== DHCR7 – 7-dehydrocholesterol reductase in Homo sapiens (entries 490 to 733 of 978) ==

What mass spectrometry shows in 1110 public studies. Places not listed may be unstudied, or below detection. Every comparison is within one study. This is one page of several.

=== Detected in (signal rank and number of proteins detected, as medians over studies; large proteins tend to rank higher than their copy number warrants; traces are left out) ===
• RD cells (Homo sapiens with Enterovirus A71) — rank 1700 of 2600 (1 study)
• frontal lobe — rank 1900 of 3000 (1 study)
• aortic smooth muscle cells — rank 2500 of 5300 (1 study)
• JSQ-3 cells — rank 2000 of 3300 (1 study)
• 2102Ep cells — rank 1900 of 3200 (1 study)
• entorhinal cortex — rank 2400 of 4800 (1 study)
• cortical plate — rank 1700 of 2600 (1 study)
• osteoblasts — rank 2900 of 7100 (1 study)
• pancreas — rank 2700 of 6200 (3 studies, 1400 to 3400)
• DKFZ-BT66 cells — rank 2600 of 5700 (1 study)
• rectal cancer — rank 2200 of 4000 (1 study)
• heart — rank 2300 of 4300 (2 studies, 1800 to 2700)
• Hep3B2.1-7 cells — rank 2800 of 6600 (1 study)
• A375 cells — rank 2700 of 5900 (8 studies, middle half 2000 to 3400)
• breast — rank 2800 of 6600 (2 studies, 2000 to 3600)
• choroid plexus organoids — rank 2800 of 6300 (1 study)
• iPSC-derived midbrain progenitor cells — rank 2800 of 6700 (1 study)
• A549 cells (Homo sapiens with Simian adenovirus Y25 with Severe acute respiratory syndrome coronavirus 2) — rank 2800 of 6400 (1 study)
• hippocampal graft (Homo sapiens with Mus musculus) — rank 3100 of 7600 (1 study)
• cancer-associated fibroblasts — rank 2900 of 6700 (2 studies, 1500 to 4300)
• ovarian clear cell carcinoma cells — rank 2700 of 6100 (1 study)
• bone marrow mesenchymal stromal cells — rank 2400 of 4800 (2 studies, 2100 to 2800)
• RKO cells — rank 2900 of 6600 (4 studies, 1600 to 3600)
• P12-ICHIKAWA cells — rank 2000 of 3300 (1 study)
• lung tumor — rank 2900 of 6800 (2 studies, 2700 to 3100)
• SKOV3-IP1 cells — rank 2800 of 6300 (1 study)
• SUM159PT cells — rank 2600 of 5600 (4 studies, 1300 to 3300)
• LN-229 cells — rank 1900 of 2900 (1 study)
• oral squamous cell carcinoma — rank 2400 of 4600 (1 study)
• fibroblasts (Homo sapiens with human cytomegalovirus) — rank 2900 of 6600 (1 study)
• RPE1 cells — rank 2400 of 4600 (3 studies, 870 to 3200)
• KBM-7 cells — rank 3100 of 7500 (1 study)
• C-28/I2 cells — rank 2200 of 3800 (1 study)
• Patu-T cells — rank 1900 of 2800 (1 study)
• BT-20 cells — rank 2800 of 6000 (2 studies, 2200 to 3400)
• peripheral blood leukemia cells — rank 2700 of 5600 (3 studies, 2600 to 3000)
• medulloblastoma — rank 3200 of 7700 (2 studies, 2100 to 4300)
• substantia nigra — rank 2600 of 5000 (2 studies, 2200 to 3000)
• peripheral blood mononuclear cells — rank 2900 of 6300 (3 studies, 2600 to 3500)
• Merkel cell carcinoma xenograft tumor (Homo sapiens with Mus musculus) — rank 3800 of 11000 (1 study)
• honeycomb cyst airway — rank 2200 of 3500 (1 study)
• RERF-LC-KJ cells — rank 2100 of 3300 (1 study)
• colorectal tumor — rank 2300 of 4000 (3 studies, 1800 to 2600)
• SCaBER cells — rank 2700 of 5400 (1 study)
• MRC-5 cells — rank 2900 of 5900 (1 study)
• cultured breast cell line — rank 3100 of 6900 (1 study)
• exocrine pancreas parenchyma — rank 2900 of 5900 (1 study)
• low-grade serous ovarian carcinoma cell lines — rank 2800 of 5500 (1 study)
• colon cancer cells — rank 2900 of 6100 (1 study)
• MDA-MB-231-LM2 cells — rank 2800 of 5600 (1 study)
• HCCLM3 cells — rank 2900 of 5800 (1 study)
• HCT-15 cells — rank 2900 of 5900 (2 studies, 1500 to 4400)
• ECRF24 cells — rank 2200 of 3300 (1 study)
• UT-7 cells — rank 2900 of 5900 (1 study)
• HMEC-1 cells — rank 2200 of 3300 (1 study)
• dentate gyrus — rank 2700 of 4900 (1 study)
• foreskin fibroblasts — rank 2700 of 5100 (2 studies, 1300 to 4200)
• RPTEC/TERT1 cells — rank 2400 of 4000 (1 study)
• PLB-985 cells — rank 3000 of 5900 (1 study)
• fibroblasts (Homo sapiens with Human betaherpesvirus 5) — rank 3200 of 6900 (1 study)
• jejunal mucosa — rank 3100 of 6400 (1 study)
• ERα-CALUX cells — rank 2700 of 4700 (1 study)
• esophagus — rank 3000 of 5800 (3 studies, 1000 to 3000)
• SKM-1 cells — rank 3000 of 6000 (1 study)
• ovarian carcinoma — rank 2600 of 4400 (1 study)
• blood — rank 2300 of 3400 (1 study)
• AMO-1 cells — rank 2800 of 5300 (1 study)
• embryoid bodies — rank 3300 of 7200 (1 study)
• A1847 cells — rank 2600 of 4400 (1 study)
• MRC-5 cells (Homo sapiens with Simian adenovirus Y25 with Severe acute respiratory syndrome coronavirus 2) — rank 3000 of 5900 (1 study)
• HCC1937 cells — rank 2500 of 4100 (1 study)
• perirhinal cortex — rank 2800 of 4900 (1 study)
• meibomian gland carcinoma cells — rank 2500 of 3800 (1 study)
• PEER cells — rank 2300 of 3400 (1 study)
• EOL-1 cells — rank 3100 of 5900 (1 study)
• teratoma — rank 2400 of 3400 (1 study)
• ChiPS4 cells — rank 2500 of 3900 (1 study)
• HFFF-TERT fibroblasts — rank 3400 of 6900 (2 studies, 2900 to 3900)
• renal proximal tubular epithelial cells (Homo sapiens with BK polyomavirus) — rank 3600 of 7500 (1 study)
• HaCaT cells (Homo sapiens with Human alphaherpesvirus 1) — rank 3100 of 5800 (1 study)
• SW480 and SW620 cells — rank 2500 of 3700 (1 study)
• skeletal muscle — rank 2800 of 4400 (2 studies, 2700 to 2800)
• renal proximal tubular epithelial cells — rank 3600 of 7500 (1 study)
• temporal cortex — rank 3000 of 5300 (1 study)
• pelvis — rank 3100 of 5400 (1 study)
• myocardium — rank 3200 of 6000 (1 study)
• stem cell-derived islets — rank 2900 of 4700 (1 study)
• craniopharyngioma — rank 2500 of 3600 (1 study)
• NALM-6 cells — rank 3800 of 8100 (1 study)
• mobilized peripheral blood CD34+ cells — rank 3900 of 8300 (1 study)
• RS4;11 cells — rank 3200 of 5800 (1 study)
• A-498 cells — rank 3600 of 7400 (1 study)
• SNU-423 cells — rank 3400 of 6600 (1 study)
• OCI-Ly1 cells — rank 3800 of 7900 (1 study)
• SD-1 cells — rank 3200 of 5700 (1 study)
• mesenchymal stem cells — rank 3000 of 4800 (4 studies, 520 to 4900)
• mesangial cells — rank 3600 of 6800 (1 study)
• synovial fibroblasts — rank 3300 of 6000 (1 study)
• HFFF-TERT fibroblasts (Homo sapiens with Vaccinia virus) — rank 3600 of 6900 (2 studies, 3200 to 4000)
• 1BR3-hTERT cells — rank 3700 of 7400 (1 study)
• vertebra bone marrow — rank 3200 of 5400 (1 study)
• SIG-M5 cells — rank 3300 of 5800 (1 study)
• pancreatic neuroendocrine neoplasm — rank 3700 of 7000 (1 study)
• OCI-AML5 cells — rank 3400 of 5900 (1 study)
• HEK293T cells (Homo sapiens with Severe acute respiratory syndrome coronavirus 2) — rank 3200 of 5200 (1 study)
• iPSC-derived neuronal cells — rank 3800 of 7600 (1 study)
• prefrontal cortex — rank 4100 of 8500 (1 study)
• hTERT RPE-1 cells — rank 3900 of 7800 (2 studies, 3900 to 4000)
• cerebral cortex — rank 3500 of 6100 (2 studies, 3100 to 3800)
• HFFF-TERT fibroblasts (Homo sapiens with Human betaherpesvirus 5) — rank 3700 of 7000 (2 studies, 3400 to 4100)
• BJ-5ta cells — rank 3600 of 6400 (1 study)
• kidney — rank 3600 of 6400 (1 study)
• HFFF-TERT fibroblasts (Homo sapiens with human cytomegalovirus) — rank 3800 of 7300 (1 study)
• cancer cell lines — rank 3800 of 6900 (2 studies, 3100 to 4500)
• pancreatic tumor — rank 4200 of 8200 (2 studies, 3900 to 4400)
• kidney cortex — rank 3600 of 6200 (1 study)
• skull — rank 3300 of 5100 (1 study)
• kidney tubulointerstitium — rank 3800 of 6800 (1 study)
• blastocyst — rank 3500 of 5800 (1 study)
• white matter — rank 3400 of 5200 (2 studies, 2500 to 4300)
• giant cell tumor of bone cells — rank 3900 of 7000 (1 study)
• pelvis bone marrow — rank 3500 of 5500 (1 study)
• DKFZ-BT40 cells — rank 3600 of 5600 (1 study)
• pleura — rank 3600 of 5500 (1 study)
• right atrium — rank 3500 of 5200 (1 study)
• 1321N1 cells — rank 5100 of 11000 (1 study)
• Ewing sarcoma xenograft tumors (Homo sapiens with Mus musculus) — rank 3700 of 5600 (1 study)
• TEX cells — rank 4100 of 6800 (1 study)
• vertebra — rank 3800 of 5700 (1 study)
• T-ALL cells — rank 4300 of 7500 (1 study)
• AsPC-1 cells — rank 4100 of 6700 (1 study)
• fibroblasts (Homo sapiens with Murine respirovirus) — rank 4400 of 7300 (1 study)
• OECM-1 cells — rank 4200 of 6700 (1 study)
• leukemic stem/progenitor cells — rank 4600 of 7800 (1 study)
• germinal vesicle oocytes — rank 4000 of 6000 (1 study)
• THP-1 macrophages (Homo sapiens with Vaccinia virus) — rank 4400 of 7200 (1 study)
• SW1990 cells — rank 4500 of 7000 (1 study)
• NCI-H929 cells — rank 5100 of 8500 (1 study)
• D283 Med cells — rank 5700 of 9600 (1 study)

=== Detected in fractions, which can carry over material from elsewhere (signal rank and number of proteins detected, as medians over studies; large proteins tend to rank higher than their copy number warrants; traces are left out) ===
• adipocytes, mitochondria — rank 70 of 2000 (1 study)
• ARPE-19 cells, late endosomes — rank 77 of 2400 (1 study)
• PNT2 cells, membranes — rank 150 of 3000 (1 study)
• liver, RIPA-insoluble fraction — rank 120 of 1600 (1 study)
• dermal fibroblasts, extracellular matrix — rank 120 of 1400 (1 study)
• glioblastoma cells, mitochondria-associated membranes — rank 280 of 7500 (1 study)
• IMR-5 cells, plasma membrane — rank 220 of 4500 (1 study)
• IMR-90 cells, insoluble fraction — rank 320 of 7300 (1 study)
• virions (Zaire ebolavirus with Homo sapiens) — rank 220 of 3300 (1 study)
• ARPE-19 cells, early endosomes — rank 220 of 2600 (1 study)
• HEK293T cells, SEC61b-positive ER membrane vesicles — rank 180 of 1700 (1 study)
• RPMI 8226 cells, cell surface — rank 240 of 2900 (2 studies, 170 to 320)
• lung adenocarcinoma cell lines, membranes — rank 230 of 2200 (1 study)
• myeloma cell lines, cell surface — rank 140 of 850 (1 study)
• HT-1197 cells, amyloid fraction — rank 200 of 1500 (1 study)
• NGP cells, plasma membrane — rank 380 of 5500 (1 study)
• K562 cells, SMA-resistant membranes — rank 140 of 710 (1 study)
• P493-6 cells, membranes — rank 280 of 2700 (1 study)
• HEK293T cells, REEP5-positive ER membrane vesicles — rank 340 of 3700 (1 study)
• liver, microsomes — rank 360 of 3800 (1 study)
• K562 cells, mitochondria insoluble fraction — rank 300 of 2700 (1 study)
• N/TERT keratinocytes, cell surface — rank 310 of 2800 (1 study)
• Huh7 cells, polysomes — rank 190 of 990 (1 study)
• induced pluripotent stem cells, mitochondria-enriched membranes — rank 340 of 3300 (1 study)
• kidney organoids, cellular fraction — rank 380 of 4100 (1 study)
• virions (Human betaherpesvirus 5 with Homo sapiens) — rank 260 of 1800 (1 study)
• HEK293T cells, microsomes — rank 510 of 6400 (1 study)
• HEK293F cells, microsomes — rank 400 of 3500 (1 study)
• rhabdomyosarcoma cells, membranes — rank 460 of 4500 (1 study)
• IMR-90 cells, soluble fraction — rank 580 of 7100 (1 study)
• THP-1 macrophages, lipid droplets — rank 280 of 1600 (1 study)
• 16HBE14o- cells, microvesicles — rank 430 of 3800 (1 study)
• foreskin fibroblasts, cytoplasm — rank 560 of 5900 (1 study)
• fetal cortex cerebroids, insoluble extracellular matrix fraction — rank 360 of 2500 (1 study)
• MDA-MB-231 cells, membranes — rank 490 of 4300 (1 study)
• SK-N-BE(2)-C cells, plasma membrane — rank 530 of 4900 (1 study)
• A549 cells, early endosomes (Homo sapiens with Influenza A virus) — rank 660 of 7400 (1 study)
• Huh7 cells, polysomes (Homo sapiens with Dengue virus) — rank 230 of 880 (1 study)
• umbilical vein endothelial cells, mitochondria — rank 420 of 2900 (1 study)
• brain white matter, myelin — rank 540 of 4600 (1 study)
• T128 cells, cell surface — rank 420 of 2800 (1 study)
• Huh7 cells, polysomes (Homo sapiens with Poliovirus) — rank 250 of 990 (1 study)
• NBL-S cells, plasma membrane — rank 570 of 4800 (1 study)
• KG-1a cells, SMA-resistant membranes — rank 420 of 2700 (1 study)
• MCF-7 cells, extracellular vesicles — rank 320 of 1500 (2 studies, 170 to 470)
• MCF7 cells, membrane and organelle fraction — rank 360 of 1800 (1 study)
• BEAS-2B cells, cytoplasm — rank 540 of 3800 (1 study)
• RT4 cells, amyloid fraction — rank 320 of 1300 (1 study)
• MDA-MB-231 cells, nucleus — rank 610 of 4600 (1 study)
• PANC-1 cells, cell surface — rank 340 of 1400 (1 study)
• A549 cells, late endosomes (Homo sapiens with Influenza A virus) — rank 780 of 7200 (1 study)
• pancreatic stellate cells, cell surface — rank 390 of 1800 (1 study)
• NB-EBC1 cells, plasma membrane — rank 670 of 5000 (1 study)
• HEK293T cells, mitochondria — rank 500 of 2800 (2 studies, 360 to 650)
• HEK293 cells, mitochondria — rank 710 of 5200 (4 studies, 460 to 930)
• vascular smooth muscle cells, extracellular vesicles — rank 620 of 3900 (1 study)
• U2OS cells, nucleus — rank 560 of 3100 (1 study)
• SH-SY5Y cells, plasma membrane — rank 690 of 4600 (1 study)
• SH-SY5Y cells, extracellular neuromelanin-like granules — rank 440 of 1900 (1 study)
• MM.1S cells, cell surface — rank 560 of 2900 (1 study)
• MIA PaCa-2 cells, cell surface — rank 380 of 1300 (1 study)
• AMO-1 cells, cell surface — rank 540 of 2600 (1 study)
• ARH-77 cells, cell surface — rank 530 of 2500 (1 study)
• HCT116 cells, membranes — rank 670 of 3800 (1 study)
• Caco-2 cells, membranes — rank 560 of 2600 (1 study)
• HCT116 cells, mitochondria — rank 570 of 2700 (1 study)
• SHEP21N cells, membranes — rank 630 of 3200 (1 study)
• liver, low-speed pellet — rank 680 of 3600 (1 study)
• pancreatic cancer cell lines, culture medium — rank 480 of 1800 (1 study)
• pancreatic cancer cell lines, nucleus — rank 650 of 2800 (1 study)
• pancreatic cancer cell lines, cell surface — rank 740 of 3600 (1 study)
• myeloma plasma cells, cell surface — rank 560 of 2000 (1 study)
• Kelly cells, plasma membrane — rank 720 of 3400 (1 study)
• HEK293 cells, polysome fractions 9-10 — rank 680 of 2900 (1 study)
• HL-60 cells, nucleus — rank 550 of 1900 (1 study)
• neuroblastoma xenograft, plasma membrane — rank 840 of 4300 (1 study)
• lung, extracellular vesicles — rank 550 of 1800 (1 study)
• kidney organoids, extracellular matrix — rank 770 of 3500 (1 study)
• 16HBE14o- cells, microvesicles (Homo sapiens with Mycobacteroides abscessus) — rank 880 of 4500 (1 study)
• HEK293T cells, lysosomes — rank 690 of 2600 (1 study)
• myoblasts, membranes — rank 750 of 3000 (1 study)
• foreskin fibroblasts, nucleus — rank 920 of 4500 (1 study)
• retinal pigment epithelium, mitochondria-enriched fraction — rank 900 of 4100 (1 study)
• U2OS cells, mitochondrial membranes — rank 840 of 3600 (1 study)
• liver, RIPA-soluble fraction — rank 670 of 2200 (1 study)
• SK-N-AS cells, plasma membrane — rank 960 of 4400 (1 study)
• EBV B lymphoblastoid cells, cell surface — rank 770 of 2700 (1 study)
• metastatic melanoma tissue, extracellular vesicles — rank 1200 of 6000 (1 study)
• L363 cells, cell surface — rank 830 of 3000 (1 study)
• iPSC-derived cardiac fibroblast matrix, decellularized extracellular matrix — rank 1200 of 5700 (1 study)
• engineered vascular tissue, soluble extract — rank 1400 of 8100 (1 study)
• BEAS-2B cells, nucleus — rank 960 of 3600 (1 study)
• NLF cells, plasma membrane — rank 1100 of 4300 (1 study)
• HEK293 cells, soluble fraction — rank 1100 of 4300 (1 study)
• engineered vascular tissue, ECM-enriched extract (guanidine) — rank 1500 of 7800 (1 study)
• U2OS cells, mitochondria-enriched membranes — rank 1100 of 3900 (1 study)
• Huh7 cells, cytoplasm — rank 1300 of 5700 (1 study)
• LAPC-4 cells, extracellular vesicles — rank 1300 of 5600 (1 study)
• Jurkat cells, extracellular vesicles — rank 1400 of 4600 (1 study)
• HEK293F cells, cytoplasm — rank 1700 of 5700 (1 study)

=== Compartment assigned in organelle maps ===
• endoplasmic reticulum — U2OS cells, Flp-In 293 cells, MRC-5 cells, fibroblasts, HFFF2 cells, liver, HEK293 cells, SGBS adipocytes, THP-1 cells, CFBE41o- cells, A549 cells

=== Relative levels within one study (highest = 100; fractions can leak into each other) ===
• biliary tract cancer cell lines 100, upper aerodigestive tract cancer cell lines 59, ovary cancer cell lines 45, pleura cancer cell lines 42, down to haematopoietic and lymphoid cancer cell lines 18
• HCC1187 cells 100, HCC70 cells 72, HCC1569 cells 67, BT-549 cells 64, down to HCC1954 cells 30
• MCF7 cells 100, HCC1419 cells 60, T47D cells 58, HCC38 cells 51, down to MDA-MB-157 cells 28
• hepatocytes 100, hepatic stellate cells 27, liver sinusoidal endothelial cells 14, Kupffer cells 11